SH2 domain-containing protein 3C (Sh2d3c), Mus musculus [Q9QZS8]

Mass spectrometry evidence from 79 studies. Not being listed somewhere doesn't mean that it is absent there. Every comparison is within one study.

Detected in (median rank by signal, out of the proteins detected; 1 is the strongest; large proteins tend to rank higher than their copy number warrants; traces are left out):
blood myeloid cells: rank 1700 of 6000 (1 study)
bone marrow neutrophils: rank 1400 of 4200 (1 study)
B cells: rank 2200 of 6800 (2 studies, 1500 to 2900)
mini-oocytes: rank 2200 of 6000 (1 study)
lung neutrophils: rank 1900 of 4000 (2 studies, 1600 to 2200)
primary neurons: rank 2900 of 9200 (1 study)
late 2-cell embryo: rank 2200 of 5200 (2 studies, 2100 to 2300)
NIH-3T3 cells: rank 2500 of 6200 (2 studies, 1800 to 3200)
full-grown oocytes: rank 2100 of 4200 (1 study)
subcutaneous adipose tissue: rank 3100 of 8700 (1 study)
activated CD4+ T cells: rank 2300 of 4600 (2 studies, 2200 to 2400)
lymph node T cells: rank 2800 of 7000 (1 study)
spleen B cells: rank 2600 of 5900 (2 studies, 2400 to 2800)
glomeruli: rank 3600 of 9700 (1 study)
fetal liver HSPCs: rank 2200 of 3300 (1 study)
natural killer cells: rank 2600 of 4600 (2 studies, 2500 to 2700)
brown adipose tissue: rank 3500 of 7900 (1 study)
visceral adipose tissue: rank 3700 of 8700 (1 study)
naive CD4+ T cells: rank 2700 of 4500 (1 study)
bEnd.3 cells: rank 3000 of 5300 (2 studies, 2700 to 3300)
glomerular endothelial cells: rank 2700 of 4000 (1 study)
CD4+ T cells: rank 3600 of 7200 (4 studies, 2000 to 4500)
liver: rank 3800 of 7900 (2 studies, 2200 to 5400)
CD8+ T cells: rank 3600 of 6900 (8 studies, middle half 2900 to 4600)
cytotoxic T cells: rank 3500 of 6600 (5 studies, 2900 to 4200)
T-cell blasts: rank 2900 of 4100 (1 study)
striatum: rank 4300 of 8800 (1 study)
activated splenocytes: rank 3300 of 5000 (1 study)
Th2 cells: rank 4000 of 7200 (2 studies, 3700 to 4300)
MII oocytes: rank 3600 of 5200 (2 studies)
T cells: rank 4300 of 7400 (1 study)
Th17 cells: rank 4100 of 6000 (1 study)
blood progenitor cells: rank 4800 of 8300 (1 study)
bone marrow inflammatory monocytes: rank 4400 of 6700 (1 study)
spleen: rank 4600 of 7300 (2 studies, 3500 to 5800)
spinal cord macrophages: rank 5000 of 8400 (1 study)
thalamus: rank 5100 of 8800 (1 study)
kidney glomerulus: rank 5200 of 8800 (1 study)
brain: rank 5400 of 9400 (3 studies, 4700 to 5700)
spinal cord: rank 4700 of 6900 (1 study)
liver sinusoidal endothelial cells: rank 4500 of 6500 (1 study)
bone marrow-derived macrophages: rank 5100 of 7800 (1 study)
cortical neurons: rank 5300 of 8600 (1 study)
lung: rank 5400 of 8500 (4 studies, 3700 to 5900)
cerebral cortex: rank 4900 of 7200 (3 studies, 4500 to 5000)
kidney: rank 6500 of 11000 (1 study)

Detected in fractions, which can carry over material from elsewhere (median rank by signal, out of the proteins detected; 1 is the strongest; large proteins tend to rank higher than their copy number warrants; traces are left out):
brain endothelial cells, extracellular vesicles: rank 800 of 4900 (1 study)

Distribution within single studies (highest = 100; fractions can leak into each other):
late 2-cell embryo 100, 4-cell embryo 95, 8-cell embryo 50, late 1-cell embryo 43, down to blastocyst 7
brain 100, liver 95, kidney 56

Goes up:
primary B cells from mouse lymph nodes, activated in culture; rapamycin vs no rapamycin, both with anti-IgM + anti-CD40 + IL-4: 2.2× (n=3)
late 2-cell embryos of B6D2F1 mice vs late 1-cell embryos of B6D2F1 mice; late 2-cell embryos vs late 1-cell embryos: 2.4× (n=2)
mouse oocytes and preimplantation embryos; late 2-cell embryo vs late 1-cell embryo: 2.3× (n=3)
liver of mice; liver-specific Lonp1 knockout vs wild type: quantified only in Lonp1 knockout (n=3)
sorted male germ cells from mouse testis; zygotene vs leptotene spermatocytes: quantified only in Zygotene (n=3)
spleen of C57BL/6J mice; 4 weeks vs 1 week of age: 1.9× (n=10)

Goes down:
mouse oocytes and preimplantation embryos; 8-cell embryo vs 4-cell embryo: 1.8× (n=3)
primary B cells from mouse lymph nodes, activated in culture; LPS + IL-4 stimulation vs naive: 2.5× (n=3)
primary B cells from mouse lymph nodes; activated vs naive: 3.7× (n=3)
CD19+ B cells sorted from lymph nodes of adult C57BL/6 mice; LPS and IL-4 (24 h) vs naive: 2.7× (n=3)
splenic CD23+ B cells from mice, purified and stimulated in vitro; TLR9 ligand added vs none, in wild-type B cells stimulated with anti-IgM and anti-CD40: 1.7× (n=4)
splenic CD23+ B cells from mice, purified and stimulated in vitro; TLR9 ligand added vs none, in Rock1 knockout B cells stimulated with anti-IgM and anti-CD40: 1.7× (n=4)
B cells purified from lymph nodes of adult C57BL/6 mice; anti-CD40 + IL-4 (40 h) vs naive: 1.9× (n=3)
B cells purified from lymph nodes of adult C57BL/6 mice; anti-IgM (40 h) vs naive: 3× (n=3)
B cells purified from lymph nodes of adult C57BL/6 mice; anti-IgM + anti-CD40 (40 h) vs naive: 4× (n=3)
B cells purified from lymph nodes of adult C57BL/6 mice; anti-IgM + anti-CD40 + IL-4 (40 h) vs naive: 2× (n=3)
primary CD4+ T cells from mice transduced with a Foxk1 vector vs primary CD4+ T cells from mice transduced with an empty vector; FOXK1 overexpression vs empty vector, both activated with CD3/CD28 for 48 h: 1.5× (n=4)
primary CD4+ T cells from mice transduced with an empty vector; CD3/CD28 activation for 24 h vs non-stimulated, empty vector: 1.9× (n=4)
primary CD4+ T cells from mice transduced with an empty vector; CD3/CD28 activation for 48 h vs non-stimulated, empty vector: 2.1× (n=4)
immortalized adult-derived mouse microglial (IMG) cells; LPS (24 h) vs untreated, in wild type cells: 1.5× (n=3)
MutuDC dendritic cell line from mouse; CpG vs mock: 3.1× (n=3)
in vitro polarised CD4+ T cells from spleen and lymph nodes of mice; pathogenic Th2 (TSLP + anti-GITR) vs classical Th2 polarisation, in HDAC1 knockout cells: 1.4× (n=4)

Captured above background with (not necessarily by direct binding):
Strep-Tactin pull-downs from expanded primary mouse CD4+ T cells; RLTPR-OST pull-down vs untagged wild-type control, pervanadate for 2 min: 6.3× (n=3)

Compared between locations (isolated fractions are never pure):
Mus musculus; kidney vs brain: 1.8× lower (n=2)
Mus musculus; podocytes vs endothelial cells: quantified only in endothelial (n=5)
Mus musculus T-cell blasts; TIS vs parental cell lysate: 4.6× higher (n=3)
Mus musculus T-cell blasts; TIS vs parental cell lysate: 4.7× higher (n=3)
Mus musculus T-cell blasts; exosomes vs parental cell lysate: 6.6× higher (n=3)

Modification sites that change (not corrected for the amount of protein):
S164 phosphorylation (Q9QZS8): mouse Ba/F3 pro-B cells expressing JAK2; EPO vs untreated, wild-type JAK2: quantified only in WT untreated (n=4)
S191 phosphorylation (Q9QZS8): ULK1/ULK2 double knockout mouse embryonic fibroblasts; HBSS starvation (1 h) vs fed DMEM, in ULK1-re-expressing cells: 2.7× higher (n=5)
S22 phosphorylation (Q9QZS8): mouse 3T3-L1 adipocytes differentiated in culture; insulin (100 nM, 10 min) vs no insulin, in control cells: 2.6× lower (n=6)
S22 phosphorylation (Q9QZS8): mouse 3T3-L1 adipocytes differentiated in culture; insulin (100 nM, 10 min) vs no insulin, in TNF-treated cells: 2.3× lower (n=4)
S22 phosphorylation (Q9QZS8): mouse 3T3-L1 adipocytes differentiated in culture; insulin (100 nM, 10 min) vs no insulin, in MPQ-treated cells: 2× lower (n=4)
S22 phosphorylation (Q9QZS8): mouse 3T3-L1 adipocytes differentiated in culture; insulin (100 nM, 10 min) vs no insulin, in antimycin A-treated cells: 2.3× lower (n=4); this study has 2 more such comparisons
S341 phosphorylation (Q9QZS8): mouse Ba/F3 pro-B cells expressing JAK2; EPO vs untreated, wild-type JAK2: 1.6× lower (n=4)
S435 phosphorylation (Q9QZS8): mouse 3T3-L1 adipocytes differentiated in culture; chronic insulin vs untreated, both insulin-stimulated: 3× lower (n=4)
S435 phosphorylation (Q9QZS8): mouse 3T3-L1 adipocytes differentiated in culture; TNF vs untreated, both insulin-stimulated: 1.7× lower (n=4)
S435 phosphorylation (Q9QZS8): mouse Ba/F3 pro-B cells expressing JAK2; JAK2 V617F vs wild-type JAK2, both untreated: 3× lower (n=4)
S435 phosphorylation (Q9QZS8): ULK1/ULK2 double knockout mouse embryonic fibroblasts; HBSS starvation (1 h) vs fed DMEM, in ULK1-re-expressing cells: 2.7× higher (n=5)
S435 phosphorylation (Q9QZS8): mouse NMuMG mammary epithelial cells stably expressing the indicated construct; Fgfr2 lacking exon 18 fused to Bicc1 vs full-length Fgfr2 fused to Bicc1: 1.8× higher (n=3)
S465 phosphorylation (Q9QZS8): mouse Ba/F3 pro-B cells expressing JAK2; JAK2 V617F vs wild-type JAK2, both untreated: quantified only in WT untreated (n=4)
S465 phosphorylation (Q9QZS8): mouse Ba/F3 pro-B cells expressing JAK2; EPO vs untreated, wild-type JAK2: quantified only in WT untreated (n=4)
Y273 phosphotyrosine (Q9QZS8): mouse NMuMG mammary epithelial cells stably expressing the indicated construct; Fgfr2 lacking exon 18 vs full-length Fgfr2: 1.8× lower (n=3)